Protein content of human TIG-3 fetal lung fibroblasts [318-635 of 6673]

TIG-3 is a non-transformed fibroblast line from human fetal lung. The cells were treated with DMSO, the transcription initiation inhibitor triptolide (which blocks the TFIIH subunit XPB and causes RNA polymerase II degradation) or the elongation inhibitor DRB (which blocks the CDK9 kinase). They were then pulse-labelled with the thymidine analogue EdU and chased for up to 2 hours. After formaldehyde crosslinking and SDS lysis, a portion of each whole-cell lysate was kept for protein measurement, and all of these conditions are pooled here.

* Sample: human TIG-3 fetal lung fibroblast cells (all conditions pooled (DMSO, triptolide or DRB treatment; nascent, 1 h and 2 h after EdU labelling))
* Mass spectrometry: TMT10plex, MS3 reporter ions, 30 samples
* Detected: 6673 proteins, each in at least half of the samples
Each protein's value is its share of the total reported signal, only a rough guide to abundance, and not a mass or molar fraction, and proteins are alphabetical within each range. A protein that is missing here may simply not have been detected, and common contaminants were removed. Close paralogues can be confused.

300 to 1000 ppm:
AARS1 [P49588]; ABCE1 [P61221]; ACIN1 [Q9UKV3]; ACTR1A [P61163]; ACTR3 [P61158]; ADAR [P55265]; AKAP9 [Q99996]; ANLN [Q9NQW6]; AP1M1 [Q9BXS5]; AP2A2 [O94973]; AP2M1 [Q96CW1]; AP3B1 [O00203]; AP3D1 [O14617]; APEX1 [P27695]; API5 [Q9BZZ5]; ARPC2 [O15144]; ARPC3 [O15145]; ASCC3 [Q8N3C0]; ATAD3A [H0Y2W2]; ATP5F1A [P25705]; Asparagine synthetase [glutamine-hydrolyzing] (B4DY32).
Far upstream element-binding protein 1 (B4E0X8); BAZ1B [Q9UIG0]; BCLAF1 [Q9NYF8]; BRIX1 [Q8TDN6]; BTF3 [P20290]; BZW2 [Q9Y6E2]; CAD [P27708]; CALU [O43852]; CAMK2D [Q13557]; CANX [P27824]; CAPZA1 [P52907]; CAVIN2 [O95810]; CAVIN3 [Q969G5]; CCAR2 [Q8N163]; CCT2 [P78371]; CCT3 [P49368]; CCT5 [P48643]; CCT7 [Q99832]; CDC5L [Q99459]; CENPF [P49454]; CHCHD3 [Q9NX63].
CHD4 [Q14839]; CLIC1 [O00299]; CLIP1 [P30622]; CNOT1 [A5YKK6]; COTL1 [Q14019]; CSE1L [P55060]; CSNK2A1 [P68400]; CSPG4 [Q6UVK1]; CTNNB1 [P35222]; CYFIP1 [Q7L576]; DAB2 [P98082]; DARS1 [P14868]; DDB1 [Q16531]; DDOST [P39656]; DDX18 [Q9NVP1]; DDX46 [A0A0C4DG89]; DES [P17661]; DKFZp686J1372 [Q5HYB6]; DNAJA2 [O60884]; DNAJC13 [O75165]; DNM2 [P50570].
DOCK7 [Q96N67]; DPYSL2 [Q16555]; DPYSL3 [Q14195]; DRG1 [Q9Y295]; DSTN [P60981]; ECPAS [Q5VYK3]; EDC4 [Q6P2E9]; EEF1D [P29692]; EIF2S1 [P05198]; EIF3B [P55884]; EIF3G [O75821]; EIF3H [O15372]; EIF3I [Q13347]; EIF3K [Q9UBQ5]; EIF3M [Q7L2H7]; EIF4A3 [P38919]; EIF4B [P23588]; EIF4G2 [D3DQV9]; EIF5B [O60841]; EMC1 [Q8N766]; EMD [P50402].
EPB41L2 [O43491]; ERH [P84090]; ERLIN2 [O94905]; ETF1 [P62495]; FAM120A [Q9NZB2]; FARSB [Q9NSD9]; FAU [P62861]; FERMT2 [Q96AC1]; FLII [Q13045]; FXR1 [P51114]; G3BP1 [Q13283]; GARS1 [P41250]; GART [P22102]; GBE1 [Q04446]; GFPT1 [Q06210]; GNL2 [Q13823]; GOLGA3 [Q08378]; GPD2 [P43304]; GSTP1 [P09211]; GTF2I [A0A494C1K3]; GTPBP4 [Q9BZE4].
HADHA [P40939]; HCFC1 [A6NEM2]; HEATR1 [Q9H583]; HMGA2 [P52926]; HNRNPL [A0A3B3ITJ4]; HNRNPUL1 [Q9BUJ2]; HNRNPUL2 [Q1KMD3]; HP1BP3 [Q5SSJ5]; HSPA1A/HSPA1B [P0DMV8]; HSPA4 [P34932]; HSPD1 [P10809]; HYOU1 [Q9Y4L1]; IGF2BP3 [O00425]; IGF2R [P11717]; IKBIP [Q70UQ0]; IPO7 [O95373]; IQGAP3 [Q86VI3]; ITGB1 [P05556]; KARS1 [Q15046]; KIF4A [O95239]; KLC1 [Q07866].
LIMA1 [Q9UHB6]; LRP1 [Q07954]; LUZP1 [Q86V48]; MACROH2A1 [O75367]; MAPRE1 [Q15691]; MARS1 [P56192]; MCM2 [P49736]; MCM4 [P33991]; MCM5 [P33992]; MCM6 [Q14566]; MIA3 [Q5JRA6]; MKI67 [P46013]; Mprip-Ntrk1 [A0A494BZV2]; MSH6 [P52701]; MTA1 [Q13330]; MTREX [P42285]; MYBBP1A [Q9BQG0]; MYO6 [Q9UM54]; MYO9B [Q13459]; NARS1 [O43776]; NAT10 [Q9H0A0].
NCKAP1 [Q9Y2A7]; NIBAN2 [Q96TA1]; NIFK [Q9BYG3]; NOL11 [Q9H8H0]; NOP2 [P46087]; NOP56 [O00567]; NSUN2 [Q08J23]; NT5E [P21589]; NUP133 [Q8WUM0]; NUP155 [O75694]; NUP205 [Q92621]; NUP214 [P35658]; NUP54 [Q7Z3B4]; NUP62 [P37198]; NUP93 [Q8N1F7]; NUP98 [P52948]; NXF1 [Q9UBU9]; OPA1 [O60313]; P3H1 [Q32P28]; PA2G4 [Q9UQ80]; PAICS [P22234].
PALM2AKAP2 [Q9Y2D5]; PAPSS2 [O95340]; PARVA [Q9NVD7]; PDLIM7 [Q9NR12]; PDS5B [Q9NTI5]; PFKP [Q01813]; PGD [P52209]; PHB1 [P35232]; PICALM [Q13492]; PLS3 [P13797]; PPIB [P23284]; PPP1CA [P62136]; PPP2R1A [P30153]; PRDX1 [Q06830]; PRDX2 [P32119]; PRKAR1A [P10644]; PRPF4 [Q6IAP9]; PRPF6 [O94906]; PSIP1 [O75475]; PSMB3 [P49720]; PSMC2 [P35998].
PSMC4 [P43686]; PSMC5 [P62195]; PSMC6 [P62333]; PSMD11 [O00231]; PSMD3 [O43242]; PUM3 [Q15397]; QARS1 [P47897]; RAB7A [P51149]; RAD50 [Q92878]; RALY [Q9UKM9]; RCC2 [Q9P258]; RIF1 [Q5UIP0]; RNF213 [Q63HN8]; ROCK2 [O75116]; RPA1 [P27694]; RPF2 [Q9H7B2]; RPL10 [F8W7C6]; RPL13 [P26373]; RPL14 [P50914]; RPL21 [P46778]; RPL26 [P61254].
RPL27A [P46776]; RPL28 [P46779]; RPL32 [P62910]; RPL36AL [Q969Q0]; RPL38 [P63173]; RPL5 [P46777]; RPL8 [P62917]; RPS17 [P08708]; RPS6 [P62753]; RRS1 [Q15050]; RSL1D1 [O76021]; RSU1 [Q15404]; RTRAF [Q9Y224]; RUVBL2 [Q9Y230]; SAFB [Q15424]; SARS1 [P49591]; SEC23A [Q15436]; SF3A1 [Q15459]; SF3A3 [Q12874]; SH3BP4 [Q9P0V3]; SH3GL1 [Q99961].
SMARCC2 [Q8TAQ2]; SMC2 [O95347]; SMC4 [Q9NTJ3]; SNRPA1 [P09661]; SNRPD1 [P62314]; SNX9 [Q9Y5X1]; SON [P18583]; SRP68 [Q9UHB9]; SRP72 [O76094]; SRPRA [P08240]; SRRM2 [Q9UQ35]; SRRT [Q9BXP5]; SRSF1 [Q07955]; SRSF11 [Q05519]; SRSF2 [Q01130]; SRSF5 [Q13243]; SSR1 [P43307]; SSR3 [Q9UNL2]; SSR4 [P51571]; SSRP1 [Q08945]; STAU1 [O95793].
STOM [P27105]; STT3B [Q8TCJ2]; SUMO2 [P61956]; SUN2 [Q9UH99]; SUPT16H [Q9Y5B9]; SUPT5H [O00267]; TCP1 [P17987]; TFRC [P02786]; TGM2 [P21980]; TJP2 [Q9UDY2]; TLN2 [Q9Y4G6]; TNPO1 [Q92973]; TNS1 [Q9HBL0]; TOMM34 [Q15785]; TOP2A [P11388]; TXLNA [P40222]; TXN [P10599]; UBA1 [P22314]; UBAP2L [Q14157]; UBR4 [Q5T4S7]; UBTF [P17480].
UGGT1 [Q9NYU2]; UPF1 [Q92900]; USP7 [Q93009]; UTP4 [Q969X6]; VASP [A0A0S2Z4I9]; WDR3 [Q9UNX4]; WDR75 [Q8IWA0]; YARS1 [P54577]; YBX3 [P16989]; YWHAE [P62258]; YWHAG [P61981]; YWHAZ [P63104]; ZNF638 [Q14966]; ZYX [Q15942].

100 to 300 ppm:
AHCTF1 [Q8WYP5]; ARHGEF2 [Q92974]; ATP6V1A [P38606]; CAPN2 [P17655]; CBX5 [P45973]; CPSF7 [Q8N684]; CUL4B [Q13620]; DDX39B [Q13838]; DDX6 [P26196]; DNAJC7 [Q99615].
FLOT1 [O75955]; HSP90AB2P [Q58FF8]; MAP4K4 [A0A0D9SEY1]; PABPC4 [Q13310]; PCBP1 [Q15365]; PRPF40A [O75400]; PSMA1 [P25786]; PSMA4 [P25789]; PSMC1 [P62191]; PSPC1 [Q8WXF1].
RPLP2 [P05387]; SMARCA4 [P51532]; TMOD3 [Q9NYL9]; TRIP11 [Q15643]; U2SURP [O15042]; UHRF1 [Q96T88]; UNC45A [Q9H3U1]; USP5 [P45974]; UTP14A [Q9BVJ6]; UTP15 [Q8TED0].
YLPM1 [P49750].